== LOC100069318 Glutathione S-transferase in Equus caballus ==

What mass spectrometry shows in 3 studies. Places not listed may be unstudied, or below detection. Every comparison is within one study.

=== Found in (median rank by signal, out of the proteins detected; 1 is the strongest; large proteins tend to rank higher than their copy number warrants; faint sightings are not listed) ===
endometrium | rank 220 of 2000 (1 study)
yolk sac fluid | rank 270 of 660 (1 study)
seminal plasma | rank 280 of 550 (1 study)